## UDP-glycosyltransferase TURAN (TUN), Arabidopsis thaliana

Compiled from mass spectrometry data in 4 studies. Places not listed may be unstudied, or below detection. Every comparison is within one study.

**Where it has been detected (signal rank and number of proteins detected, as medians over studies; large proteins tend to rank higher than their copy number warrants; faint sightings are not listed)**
* root; #3300 of 7600 (3 studies, 3200 to 5000)

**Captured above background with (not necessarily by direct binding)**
* CASP1-TurboID vs cytosolic TurboID — streptavidin pull-downs from roots of Arabidopsis thaliana seedlings fed biotin — quantified only in CASP1-TurboID (n=3)
* CASP1-TurboID vs plasma membrane TurboID (SYP122) — streptavidin pull-downs from roots of Arabidopsis thaliana seedlings fed biotin — quantified only in CASP1-TurboID (n=3)